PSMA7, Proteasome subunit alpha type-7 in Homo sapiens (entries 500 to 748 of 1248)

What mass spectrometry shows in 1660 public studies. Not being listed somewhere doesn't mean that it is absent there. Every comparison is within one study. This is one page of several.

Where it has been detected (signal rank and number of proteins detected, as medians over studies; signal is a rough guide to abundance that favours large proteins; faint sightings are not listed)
- lung tumor [no. 520 of 4700 (5 studies, 340 to 610)]
- bone marrow leukemic blasts [no. 350 of 2200 (1 study)]
- HFFF-TERT fibroblasts [no. 630 of 6900 (2 studies, 550 to 710)]
- MEG-01 cells [no. 650 of 7300 (2 studies, 330 to 970)]
- SK-MEL-239 cells [no. 520 of 4700 (1 study)]
- blastocyst [no. 580 of 5800 (1 study)]
- NT2 cells [no. 600 of 6100 (2 studies, 550 to 640)]
- cultured adipocytes [no. 590 of 6000 (1 study)]
- SNU-475 cells [no. 240 of 1000 (1 study)]
- SNU-C5 cells [no. 680 of 8000 (1 study)]
- oral squamous cell carcinoma [no. 520 of 4600 (1 study)]
- bone marrow mesenchymal progenitor cells [no. 450 of 3500 (1 study)]
- iPSC-derived microglia [no. 530 of 4800 (4 studies, 210 to 970)]
- HCC38 cells [no. 240 of 960 (1 study)]
- breast cell lines [no. 370 of 2300 (1 study)]
- LGG275 astrocytoma cells [no. 560 of 5300 (1 study)]
- A549 cells (Homo sapiens with Human adenovirus C serotype 5) [no. 580 of 5600 (1 study)]
- glioblastoma tumor [no. 440 of 3100 (1 study)]
- pelvis [no. 570 of 5400 (1 study)]
- SW1710 cells [no. 390 of 2500 (1 study)]
- HCT-15 cells [no. 600 of 5900 (2 studies, 180 to 1000)]
- OV231 cells [no. 660 of 7200 (1 study)]
- LNCaP AI cells [no. 640 of 6700 (1 study)]
- OCI-AML3 cells [no. 500 of 4100 (3 studies, 420 to 2000)]
- podocytes [no. 400 of 2700 (2 studies, 370 to 440)]
- colon submucosa/wall [no. 430 of 3000 (1 study)]
- Hs68 cells [no. 270 of 1200 (1 study)]
- SaOS-2 cells [no. 580 of 5400 (2 studies, 190 to 960)]
- embryo [no. 270 of 1200 (1 study)]
- HFFF-TERT fibroblasts (Homo sapiens with Vaccinia virus) [no. 660 of 6900 (2 studies, 590 to 720)]
- QH cells [no. 470 of 3500 (1 study)]
- KM12L4a cells [no. 590 of 5600 (1 study)]
- skin mast cells [no. 430 of 2900 (1 study)]
- 1BR3-hTERT cells [no. 680 of 7400 (1 study)]
- valve interstitial cells [no. 690 of 7600 (1 study)]
- iPSC-derived cortical neurons [no. 590 of 5500 (2 studies, 500 to 680)]
- medulloblastoma [no. 700 of 7700 (2 studies, 470 to 930)]
- glomeruli [no. 460 of 3300 (2 studies, 180 to 740)]
- kidney organoids [no. 500 of 3800 (2 studies, 400 to 590)]
- dentate gyrus [no. 560 of 4900 (1 study)]
- WPMY-1 cells [no. 440 of 3100 (1 study)]
- RS4;11 cells [no. 610 of 5800 (1 study)]
- foreskin fibroblasts [no. 440 of 3000 (3 studies, 400 to 1500)]
- endothelial cells [no. 420 of 2700 (2 studies, 310 to 520)]
- CD34+ bone marrow cells [no. 520 of 4100 (1 study)]
- semen [no. 290 of 1300 (2 studies, 270 to 300)]
- NCM460 cells [no. 300 of 1300 (1 study)]
- perirhinal cortex [no. 570 of 4900 (1 study)]
- left atrium [no. 590 of 5300 (1 study)]
- adipocytes [no. 490 of 3700 (2 studies, 460 to 520)]
- HL-60 cells [no. 500 of 3900 (4 studies, 260 to 520)]
- NALM-6 cells [no. 730 of 8100 (1 study)]
- Huh7 cells (Homo sapiens with SARS coronavirus) [no. 650 of 6500 (1 study)]
- Hs 578T cells [no. 610 of 5600 (2 studies, 520 to 710)]
- exocrine pancreas parenchyma [no. 410 of 2500 (1 study)]
- SUM159PT cells [no. 620 of 5600 (5 studies, 170 to 1400)]
- HFF-1 cells (Homo sapiens with Monkeypox virus) [no. 450 of 3000 (1 study)]
- RD cells (Homo sapiens with Enterovirus A71) [no. 420 of 2600 (1 study)]
- MCF7 and T47D cells [no. 710 of 7400 (1 study)]
- right atrium [no. 600 of 5200 (2 studies, 550 to 650)]
- lymphoblastoid cells [no. 500 of 3600 (2 studies, 470 to 520)]
- uterine fluid [no. 410 of 2400 (1 study)]
- RCC4 cells [no. 660 of 6300 (1 study)]
- H1944 cells [no. 430 of 2700 (1 study)]
- ABC-1 cells [no. 480 of 3300 (1 study)]
- Kasumi-1 cells [no. 560 of 4500 (3 studies, 280 to 1900)]
- honeycomb cyst airway [no. 500 of 3500 (1 study)]
- astrocytes [no. 530 of 4000 (3 studies, 520 to 580)]
- small airway [no. 430 of 2600 (1 study)]
- MRC-5 cells (Homo sapiens with Simian adenovirus Y25 with Severe acute respiratory syndrome coronavirus 2) [no. 650 of 5900 (1 study)]
- EBC-1 cells [no. 600 of 5000 (2 studies, 420 to 780)]
- platelets [no. 490 of 3300 (6 studies, 310 to 1000)]
- heart [no. 450 of 2800 (5 studies, 330 to 1200)]
- NLF cells [no. 510 of 3600 (1 study)]
- patient-derived glioblastoma cells [no. 540 of 4100 (1 study)]
- mitral valve [no. 460 of 3000 (1 study)]
- temporal artery [no. 560 of 4200 (1 study)]
- myoblasts (Homo sapiens with Zika virus) [no. 490 of 3300 (1 study)]
- trophoblast stem cells [no. 620 of 5200 (2 studies, 230 to 1000)]
- OCI cells [no. 460 of 2900 (1 study)]
- HPAC cells [no. 570 of 4300 (2 studies, 290 to 840)]
- olfactory neuroepithelial cells [no. 470 of 2900 (1 study)]
- cortical neurons [no. 400 of 2200 (1 study)]
- iPSC-derived astrocytes [no. 720 of 6800 (4 studies, 220 to 1100)]
- intervertebral disc [no. 320 of 1400 (1 study)]
- colorectal cancer organoids [no. 590 of 4600 (4 studies, 180 to 790)]
- hippocampal graft (Homo sapiens with Mus musculus) [no. 760 of 7600 (1 study)]
- colon [no. 580 of 4300 (8 studies, middle half 560 to 630)]
- A549-hACE2 cells [no. 720 of 6700 (1 study)]
- HSMM-C3 cells [no. 560 of 4100 (1 study)]
- HEK293A cells [no. 580 of 4400 (1 study)]
- bronchial epithelial cells (Homo sapiens with Severe acute respiratory syndrome-related coronavirus) [no. 650 of 5400 (1 study)]
- Tig120 fibroblasts [no. 520 of 3500 (1 study)]
- HFFF-TERT fibroblasts (Homo sapiens with Human betaherpesvirus 5) [no. 740 of 7000 (2 studies, 730 to 750)]
- skeletal muscle organoids [no. 270 of 920 (1 study)]
- SiHa cells [no. 340 of 1400 (1 study)]
- pancreatic cancer cell lines [no. 530 of 3500 (1 study)]
- LN-18 cells [no. 420 of 2300 (1 study)]
- lung [no. 510 of 3200 (10 studies, middle half 470 to 580)]
- brainstem organoids [no. 490 of 3000 (1 study)]
- HCCLM3 cells [no. 690 of 5800 (1 study)]
- blood [no. 280 of 950 (3 studies, 77 to 290)]
- left ventricle [no. 640 of 5000 (5 studies, 460 to 1200)]
- A549-hACE2 cells (Homo sapiens with Severe acute respiratory syndrome coronavirus 2) [no. 740 of 6700 (1 study)]
- HFFF2 cells [no. 740 of 6700 (1 study)]
- HCA2 fibroblasts [no. 400 of 2000 (1 study)]
- SK-N-SH cells (Homo sapiens with Severe acute respiratory syndrome coronavirus 2) [no. 620 of 4600 (1 study)]
- C3A cells [no. 540 of 3400 (1 study)]
- retina [no. 580 of 4100 (2 studies, 430 to 740)]
- frontal lobe [no. 500 of 3000 (1 study)]
- colorectal adenoma [no. 660 of 5200 (2 studies, 630 to 690)]
- pancreatic ductal adenocarcinoma cells [no. 350 of 1400 (1 study)]
- RC-K8 cells [no. 810 of 7800 (1 study)]
- iPSC-derived cardiac cells [no. 760 of 6800 (1 study)]
- drain fluid [no. 350 of 1500 (1 study)]
- UPMM2 cells [no. 500 of 3000 (1 study)]
- duodenum [no. 360 of 1500 (1 study)]
- aortic valve [no. 570 of 3800 (1 study)]
- fibroblasts [no. 700 of 5700 (6 studies, 350 to 950)]
- prostate cancer cells [no. 780 of 7100 (3 studies, 310 to 820)]
- neural retina [no. 260 of 810 (1 study)]
- A-498 cells [no. 800 of 7400 (1 study)]
- olfactory bulb [no. 510 of 3000 (2 studies, 430 to 590)]
- induced hepatocytes [no. 720 of 5900 (1 study)]
- left ventricle myocardium [no. 480 of 2700 (3 studies, 380 to 560)]
- iPSC-derived neural cells [no. 850 of 8300 (1 study)]
- thyroid gland [no. 590 of 4000 (3 studies, 540 to 610)]
- hepatocyte spheroids [no. 530 of 3200 (3 studies, 400 to 640)]
- prostate tumor xenograft [no. 360 of 1500 (1 study)]
- SCC13 cells [no. 620 of 4400 (1 study)]
- right ventricle myocardium [no. 480 of 2600 (1 study)]
- 3D intestinal model (Homo sapiens with Entamoeba histolytica) [no. 330 of 1200 (1 study)]
- occipital artery [no. 610 of 4200 (1 study)]
- Caki-1 cells [no. 390 of 1700 (2 studies, 250 to 530)]
- Huh7 cells (Homo sapiens with MERS coronavirus) [no. 780 of 6900 (1 study)]
- prostate [no. 480 of 2500 (3 studies, 300 to 1000)]
- dorsolateral prefrontal cortex [no. 510 of 2800 (1 study)]
- bronchial epithelial cells [no. 700 of 5500 (1 study)]
- tonsil [no. 450 of 2200 (1 study)]
- bronchoalveolar lavage fluid [no. 420 of 1900 (4 studies, 260 to 1700)]
- kidney [no. 500 of 2700 (8 studies, middle half 440 to 670)]
- pleura [no. 720 of 5500 (1 study)]
- Panc 10.05 cells [no. 720 of 5500 (1 study)]
- adipose-derived stem cells [no. 540 of 3100 (1 study)]
- wound fluid [no. 270 of 750 (1 study)]
- soleus muscle [no. 660 of 4700 (2 studies, 390 to 940)]
- breast [no. 500 of 2600 (5 studies, 380 to 680)]
- testicular peritubular cells [no. 490 of 2600 (2 studies, 490 to 500)]
- gingival crevicular fluid [no. 290 of 880 (1 study)]
- tumor-associated macrophages [no. 670 of 4700 (2 studies, 450 to 890)]
- AML blasts [no. 740 of 5800 (2 studies, 490 to 1000)]
- skeletal muscle fibers [no. 460 of 2200 (7 studies, 220 to 970)]
- B cells [no. 530 of 2900 (3 studies, 250 to 1500)]
- C-28/I2 cells [no. 610 of 3800 (1 study)]
- sonicate fluid [no. 520 of 2700 (1 study)]
- HLE-B3 cells [no. 670 of 4600 (1 study)]
- circulating osteoprogenitor cells [no. 530 of 2900 (1 study)]
- UPMM3 cells [no. 560 of 3200 (1 study)]
- heart left ventricle [no. 730 of 5500 (3 studies, 680 to 860)]
- mesangial cells [no. 820 of 6800 (1 study)]
- intestinal epithelial cell monolayers [no. 740 of 5500 (1 study)]
- PL45 cells [no. 500 of 2500 (1 study)]
- iPSC-derived endothelial cells [no. 820 of 6700 (1 study)]
- subcutaneous adipose tissue [no. 560 of 3100 (4 studies, 260 to 610)]
- exocrine pancreas [no. 770 of 5800 (2 studies, 670 to 870)]
- fibroblasts (Homo sapiens with Human betaherpesvirus 5) [no. 840 of 6900 (1 study)]
- ACH-3P cells [no. 520 of 2600 (1 study)]
- skin [no. 450 of 2000 (13 studies, middle half 400 to 520)]
- iris [no. 530 of 2800 (1 study)]
- glomerulus [no. 390 of 1400 (5 studies, 220 to 610)]
- pancreatic neuroendocrine neoplasm [no. 850 of 7000 (1 study)]
- iPSC-derived neuronal cells [no. 890 of 7600 (1 study)]
- lymph node [no. 460 of 2000 (1 study)]
- bronchial epithelial cells (Homo sapiens with Severe acute respiratory syndrome coronavirus 2) [no. 750 of 5400 (1 study)]
- air-liquid interface bronchial epithelial cultures (Homo sapiens with Rhinovirus C) [no. 450 of 1900 (1 study)]
- epithelium overlying fibroblastic foci [no. 510 of 2500 (1 study)]
- fibroblastic foci [no. 460 of 2000 (2 studies, 440 to 480)]
- alveolar type 2 epithelial cells [no. 520 of 2600 (1 study)]
- ovary [no. 620 of 3600 (2 studies, 510 to 730)]
- N/TERT-1 keratinocytes [no. 850 of 6900 (1 study)]
- TIG-3 cells [no. 840 of 6700 (1 study)]
- ascending colon [no. 490 of 2300 (1 study)]
- osteosarcoma cells [no. 880 of 7100 (1 study)]
- brainstem [no. 660 of 4000 (1 study)]
- NBL-S cells [no. 660 of 3900 (1 study)]
- cervical squamous cell carcinoma cells [no. 840 of 6300 (1 study)]
- SUIT-2.028 cells [no. 440 of 1700 (1 study)]
- KM12 cells [no. 780 of 5500 (2 studies, 590 to 970)]
- CuFi-5 cells [no. 640 of 3700 (1 study)]
- intestinal organoid monolayers (Homo sapiens with microbial community) [no. 850 of 6300 (1 study)]
- liver spheroids [no. 650 of 3700 (2 studies, 640 to 650)]
- HepaRG cells [no. 500 of 2200 (3 studies, 460 to 570)]
- infrarenal aorta [no. 520 of 2300 (1 study)]
- leukocytes [no. 320 of 880 (1 study)]
- MO3.13 cells [no. 480 of 2000 (3 studies, 200 to 820)]
- fibroblasts (Homo sapiens with Murine respirovirus) [no. 930 of 7300 (1 study)]
- kidney cortex [no. 610 of 3100 (3 studies, 460 to 650)]
- bone marrow plasma cells [no. 690 of 3900 (1 study)]
- breast tumor [no. 670 of 3700 (8 studies, middle half 540 to 1100)]
- AC16 cells (Homo sapiens with Severe acute respiratory syndrome coronavirus 2) [no. 730 of 4400 (1 study)]
- epidermal keratinocytes [no. 600 of 2900 (3 studies, 370 to 630)]
- ovarian clear cell carcinoma cells [no. 870 of 6100 (1 study)]
- esophagus [no. 650 of 3400 (5 studies, 360 to 920)]
- ML-2 cells [no. 840 of 5800 (1 study)]
- pancreas [no. 560 of 2600 (7 studies, 100 to 800)]
- brain [no. 770 of 4700 (5 studies, 370 to 1600)]
- H1975 cells [no. 620 of 3000 (1 study)]
- dermis [no. 480 of 1800 (2 studies, 290 to 670)]
- urothelial tumor cells [no. 690 of 3700 (1 study)]
- HBLAK cells [no. 560 of 2400 (1 study)]
- acute myeloid leukemia cells [no. 750 of 4300 (1 study)]
- NCI-H660 cells [no. 1100 of 9500 (1 study)]
- urothelial tumoroids [no. 710 of 3800 (1 study)]
- mature scar [no. 430 of 1400 (1 study)]
- blood platelets [no. 500 of 1900 (3 studies, 380 to 1200)]
- C-33 A cells [no. 430 of 1400 (1 study)]
- LNCaP-abl cells [no. 500 of 1900 (1 study)]
- thrombus [no. 490 of 1800 (2 studies, 250 to 720)]
- VM-Cub-1 cells [no. 570 of 2400 (1 study)]
- skeletal muscle [no. 530 of 2100 (17 studies, middle half 380 to 610)]
- blood serum [no. 270 of 540 (2 studies, 110 to 430)]
- type 2 skeletal muscle fibers [no. 510 of 1900 (1 study)]
- VL-17A cells [no. 920 of 6100 (1 study)]
- lung alveoli [no. 480 of 1700 (1 study)]
- anus [no. 590 of 2600 (1 study)]
- lung adenocarcinoma [no. 820 of 4800 (2 studies, 550 to 1100)]
- giant cell tumor of bone cells [no. 990 of 7000 (1 study)]
- alveoli [no. 440 of 1400 (1 study)]
- H1792 cells [no. 640 of 2900 (1 study)]
- MUTZ-3 cells [no. 770 of 4200 (1 study)]
- 3D intestinal model [no. 390 of 1100 (1 study)]
- femoral artery [no. 720 of 3600 (1 study)]
- MDA-MB-231-LM2 cells [no. 890 of 5600 (1 study)]
- craniopharyngioma [no. 720 of 3600 (1 study)]
- type 1 skeletal muscle fibers [no. 520 of 1900 (1 study)]
- BPH1 cells [no. 480 of 1600 (1 study)]
- substantia nigra [no. 680 of 3200 (4 studies, 610 to 1200)]
- carotid atherosclerotic plaque [no. 660 of 3000 (2 studies, 400 to 920)]
- AML cells [no. 920 of 5800 (4 studies, 420 to 1300)]
- osteoblasts [no. 1000 of 7100 (1 study)]
- HMC3 cells [no. 1100 of 8100 (2 studies, 560 to 1600)]
- Patu-T cells [no. 640 of 2800 (1 study)]
- KBM-7 cells [no. 1100 of 7500 (1 study)]
- gingiva [no. 460 of 1400 (1 study)]
- 451Lu cells [no. 770 of 4000 (1 study)]
- visceral adipose tissue [no. 580 of 2300 (3 studies, 280 to 780)]
- premotor cortex [no. 750 of 3700 (1 study)]
- esophageal epithelium [no. 620 of 2500 (1 study)]
- pancreatic stroma [no. 560 of 2000 (1 study)]